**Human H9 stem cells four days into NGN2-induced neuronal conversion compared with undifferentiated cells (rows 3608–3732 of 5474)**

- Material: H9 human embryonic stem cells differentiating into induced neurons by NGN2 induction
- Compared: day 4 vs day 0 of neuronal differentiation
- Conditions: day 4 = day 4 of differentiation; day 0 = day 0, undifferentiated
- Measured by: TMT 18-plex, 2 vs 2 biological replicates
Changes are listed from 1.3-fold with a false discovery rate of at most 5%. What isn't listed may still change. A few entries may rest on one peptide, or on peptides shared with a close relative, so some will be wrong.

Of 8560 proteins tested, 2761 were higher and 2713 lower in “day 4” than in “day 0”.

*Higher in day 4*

| gene | name | fold |
| --- | --- | --- |
| ZDHHC18 | Palmitoyltransferase ZDHHC18 | 1.6x |
| ZSWIM8 | Zinc finger SWIM domain-containing protein 8 | 1.6x |
| TRIM62 | E3 ubiquitin-protein ligase TRIM62 | 1.6x |
| SERPINB1 | Leukocyte elastase inhibitor | 1.6x |
| INPP5F | Phosphatidylinositide phosphatase SAC2 | 1.6x |
| ADCY3 | Adenylate cyclase type 3 | 1.6x |
| ALAD | Delta-aminolevulinic acid dehydratase | 1.6x |
| CXXC5 | CXXC-type zinc finger protein 5 | 1.6x |
| HDAC8 | Histone deacetylase 8 | 1.6x |
| CEP78 | Centrosomal protein of 78 kDa | 1.6x |
| FBXO10 | F-box only protein 10 | 1.6x |
| BBS1 | BBSome complex member BBS1 | 1.6x |
| GPR180 | Integral membrane protein GPR180 | 1.6x |
| HPS1 | BLOC-3 complex member HPS1 | 1.6x |
| UBE2F | NEDD8-conjugating enzyme UBE2F | 1.6x |
| AAMDC | Mth938 domain-containing protein | 1.6x |
| PRKAG1 | 5'-AMP-activated protein kinase subunit gamma-1 | 1.6x |
| ZMIZ1 | Zinc finger MIZ domain-containing protein 1 | 1.6x |
| BCL2L12 | Bcl-2-like protein 12 | 1.6x |
| ANTXR1 | Anthrax toxin receptor 1 | 1.6x |
| MICOS13 | MICOS complex subunit MIC13 | 1.6x |
| LCA5 | Lebercilin | 1.6x |
| HDDC2 | 5'-deoxynucleotidase HDDC2 | 1.6x |
| CHD3 | Chromodomain-helicase-DNA-binding protein 3 | 1.6x |
| CUL7 | Cullin-7 | 1.6x |
| VPS37C | Vacuolar protein sorting-associated protein 37C | 1.6x |
| ABL2 | Tyrosine-protein kinase ABL2 | 1.6x |
| SDHA | Succinate dehydrogenase [ubiquinone] flavoprotein subunit, mitochondrial | 1.6x |
| ERP44 | Endoplasmic reticulum resident protein 44 | 1.6x |
| P3H2 | Prolyl 3-hydroxylase 2 | 1.6x |
| KLHDC8B | Kelch domain-containing protein 8B | 1.6x |
| COX19 | Cytochrome c oxidase assembly protein COX19 | 1.6x |
| SHOC2 | Leucine-rich repeat protein SHOC-2 | 1.6x |
| PPP1R17 | Protein phosphatase 1 regulatory subunit 17 | 1.6x |
| ZNF608 | Zinc finger protein 608 | 1.6x |
| RPUSD1 | RNA pseudouridylate synthase domain-containing protein 1 | 1.6x |
| TDG | G/T mismatch-specific thymine DNA glycosylase | 1.6x |
| CNNM2 | Metal transporter CNNM2 | 1.6x |
| PTK7 | Inactive tyrosine-protein kinase 7 | 1.6x |
| ITGA4 | Integrin alpha-4 | 1.6x |
| SERGEF | Secretion-regulating guanine nucleotide exchange factor | 1.6x |
| MMAB | Corrinoid adenosyltransferase MMAB | 1.6x |
| SLC25A25 | Mitochondrial adenyl nucleotide antiporter SLC25A25 | 1.6x |
| PLCB4 | 1-phosphatidylinositol 4,5-bisphosphate phosphodiesterase beta-4 | 1.6x |
| SFXN2 | Sideroflexin-2 | 1.6x |
| SNAP29 | Synaptosomal-associated protein 29 | 1.6x |
| FAHD1 | Oxaloacetate tautomerase FAHD1, mitochondrial | 1.6x |
| CCDC73 | Coiled-coil domain-containing protein 73 | 1.6x |
| NTAQ1 | Protein N-terminal glutamine amidohydrolase | 1.6x |
| PPP3CB | Serine/threonine-protein phosphatase 2B catalytic subunit beta isoform | 1.6x |
| AGRN | Agrin | 1.6x |
| ARK2N | Protein ARK2N | 1.6x |
| MED23 | Mediator of RNA polymerase II transcription subunit 23 | 1.6x |
| VAMP4 | Vesicle-associated membrane protein 4 | 1.6x |
| LMF2 | Lipase maturation factor 2 | 1.6x |
| SLC25A21 | Mitochondrial 2-oxodicarboxylate carrier | 1.6x |
| ZZEF1 | Zinc finger ZZ-type and EF-hand domain-containing protein 1 | 1.6x |
| A0A096LPI6 | readthrough, Utp12 domain-containing protein | 1.6x |
| RAD21 | Double-strand-break repair protein rad21 homolog | 1.6x |
| SH3RF1 | E3 ubiquitin-protein ligase SH3RF1 | 1.6x |
| ELMOD2 | ELMO domain-containing protein 2 | 1.6x |
| KSR1 | Kinase suppressor of Ras 1 | 1.6x |

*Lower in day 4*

| gene | protein name | fold |
| --- | --- | --- |
| MAP4K2 | Mitogen-activated protein kinase kinase kinase kinase 2 | 1.6x |
| ISYNA1 | Inositol-3-phosphate synthase 1 | 1.6x |
| BDH1 | D-beta-hydroxybutyrate dehydrogenase, mitochondrial | 1.6x |
| ZSWIM1 | Zinc finger SWIM domain-containing protein 1 | 1.6x |
| PHF3 | PHD finger protein 3 | 1.6x |
| MRPS28 | Small ribosomal subunit protein bS1m | 1.6x |
| STARD7 | StAR-related lipid transfer protein 7, mitochondrial | 1.6x |
| CHTF8 | Chromosome transmission fidelity protein 8 homolog | 1.6x |
| PSMA5 | Proteasome subunit alpha type-5 | 1.6x |
| TIMM44 | Mitochondrial import inner membrane translocase subunit TIM44 | 1.6x |
| DNAJC21 | DnaJ homolog subfamily C member 21 | 1.6x |
| RPL10 | Large ribosomal subunit protein uL16 | 1.6x |
| TTLL5 | Tubulin polyglutamylase TTLL5 | 1.6x |
| SAFB | Scaffold attachment factor B1 | 1.6x |
| CPSF1 | Cleavage and polyadenylation specificity factor subunit 1 | 1.6x |
| ST6GALNAC3 | Alpha-N-acetylgalactosaminide alpha-2,6-sialyltransferase 3 | 1.6x |
| RRP12 | RRP12-like protein | 1.6x |
| RAN | GTP-binding nuclear protein Ran | 1.6x |
| C1QBP | Complement component 1 Q subcomponent-binding protein, mitochondrial | 1.6x |
| ANKRD11 | Ankyrin repeat domain-containing protein 11 | 1.6x |
| RPAP3 | RNA polymerase II-associated protein 3 | 1.6x |
| ACVR2B | Activin receptor type-2B | 1.6x |
| WRAP53 | Telomerase Cajal body protein 1 | 1.6x |
| NAA15 | N-alpha-acetyltransferase 15, NatA auxiliary subunit | 1.6x |
| DIMT1 | Dimethyladenosine transferase | 1.6x |
| CLK1 | Dual specificity protein kinase CLK1 | 1.6x |
| ZNF100 | Zinc finger protein 100 | 1.6x |
| EXOSC5 | Exosome complex component RRP46 | 1.6x |
| NLE1 | Notchless protein homolog 1 | 1.6x |
| NUP37 | Nucleoporin Nup37 | 1.6x |
| SFSWAP | Splicing factor, suppressor of white-apricot homolog | 1.6x |
| FAM111B | Serine protease FAM111B | 1.6x |
| SNIP1 | Smad nuclear-interacting protein 1 | 1.6x |
| ARMCX4 | Armadillo repeat-containing X-linked protein 4 | 1.6x |
| G3BP2 | Ras GTPase-activating protein-binding protein 2 | 1.6x |
| ABRACL | Costars family protein ABRACL | 1.6x |
| CGN | Cingulin | 1.6x |
| NDUFAF2 | NADH dehydrogenase [ubiquinone] 1 alpha subcomplex assembly factor 2 | 1.6x |
| KCTD9 | BTB/POZ domain-containing protein KCTD9 | 1.6x |
| B4GALT1 | Beta-1,4-galactosyltransferase 1 | 1.6x |
| ESCO1 | N-acetyltransferase ESCO1 | 1.6x |
| CLSPN | Claspin | 1.6x |
| LARS1 | Leucine--tRNA ligase, cytoplasmic | 1.6x |
| ENO1 | Alpha-enolase | 1.6x |
| CHTF18 | Chromosome transmission fidelity protein 18 homolog | 1.6x |
| BRD4 | Bromodomain-containing protein 4 | 1.6x |
| EMC10 | ER membrane protein complex subunit 10 | 1.6x |
| OGFOD2 | 2-oxoglutarate and iron-dependent oxygenase domain-containing protein 2 | 1.6x |
| BRWD1 | Bromodomain and WD repeat-containing protein 1 | 1.6x |
| ZNF808 | Zinc finger protein 808 | 1.6x |
| FBLL1 | RNA 2'-O-methyltransferase FBLL1 | 1.6x |
| BOLA2 | BolA-like protein 2 | 1.6x |
| AZIN1 | Antizyme inhibitor 1 | 1.6x |
| CERT1 | Ceramide transfer protein | 1.6x |
| DLG5 | Disks large homolog 5 | 1.6x |
| POLR3E | DNA-directed RNA polymerase III subunit RPC5 | 1.6x |
| MID2 | Probable E3 ubiquitin-protein ligase MID2 | 1.6x |
| PAFAH2 | Platelet-activating factor acetylhydrolase 2, cytoplasmic | 1.6x |
| BRD1 | Bromodomain-containing protein 1 | 1.6x |
| LSM12 | Protein LSM12 | 1.6x |
| THAP11 | THAP domain-containing protein 11 | 1.6x |
| PCID2 | PCI domain-containing protein 2 | 1.6x |
| DAPK3 | Death-associated protein kinase 3 | 1.6x |